## 1-Kestose

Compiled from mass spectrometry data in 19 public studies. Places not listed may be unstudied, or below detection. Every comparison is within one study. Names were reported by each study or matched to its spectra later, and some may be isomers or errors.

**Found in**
• cecal contents (Mus musculus); 2 studies
• edible part (Allium cepa); 1 study
• edible part (Allium sativum); 1 study
• bulb (Allium sativum); 1 study
• cultured cells (Auxenochlorella protothecoides); 1 study
• edible part (Daucus carota); 1 study
• whole body (Drosophila melanogaster); 1 study
• head (Drosophila melanogaster); 1 study
• feces (Felis catus); 1 study
• fruit (Fragaria x ananassa); 1 study
• jejunum lumen (Homo sapiens); 1 study
• urine (Homo sapiens); 1 study
• feces (Homo sapiens); 1 study
• leaf (Lactuca sativa); 1 study
• edible part (Malus domestica); 1 study
• fruit (Malus domestica); 1 study
• juvenile (Metacarcinus magister); 1 study
• kidney (Mus musculus); 1 study
• lung (Mus musculus); 1 study
• cecal contents (Mus musculus with Clostridioides difficile); 1 study
• feces (Mus musculus); 1 study
• cecal contents (Mus musculus with Clostridium sporogenes); 1 study
• feces (Mus musculus with Clostridium sporogenes); 1 study
• blood serum (Mus musculus); 1 study
• urine (Mus musculus); 1 study
• cecum (Mus musculus with Escherichia coli); 1 study
• cecal contents (Mus musculus with Eggerthella lenta); 1 study
• large intestine contents (Mus musculus with Eggerthella lenta); 1 study
• small intestine contents (Mus musculus); 1 study
• small intestine contents (Mus musculus with Eggerthella lenta); 1 study
• heart (Mus musculus); 1 study
• liver (Mus musculus); 1 study
• colon mucosa (Mus musculus); 1 study
• edible part (Musa acuminata); 1 study
• fruit (Phoenix dactylifera); 1 study
• edible part (Prunus persica); 1 study
• heart (Rattus norvegicus); 1 study
• liver (Rattus norvegicus); 1 study
• blood serum (Rattus norvegicus); 1 study
• edible part (Zea mays); 1 study

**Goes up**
• wild-type C. difficile R20291 infection vs uninfected, in cecal contents of gnotobiotic Swiss Webster mice colonized with B. thetaiotaomicron, C. sporogenes and E. coli: 61-fold (n=4)
• wild-type vs toxin-deficient C. difficile R20291 infection, in cecal contents of gnotobiotic Swiss Webster mice colonized with B. thetaiotaomicron, C. sporogenes and E. coli: 80-fold (n=5)
• clindamycin with placebo (days 26-28) vs baseline, in feces of healthy adult domestic shorthair cats: 190-fold (n=8)
• clindamycin with synbiotic (days 26-28) vs baseline, in feces of healthy adult domestic shorthair cats: 32-fold (n=8)
• clindamycin with placebo (end of 21-day treatment) vs baseline, in feces of healthy adult domestic shorthair research cats: 11-fold (n=4)
• clindamycin with synbiotic (end of 21-day treatment) vs baseline, in feces of healthy adult domestic shorthair research cats: 17-fold (n=7)

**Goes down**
• 30 h after C. difficile challenge vs before challenge, in cecal content of cefoperazone-treated adult C57BL/6 mice: 6.8-fold (n=7)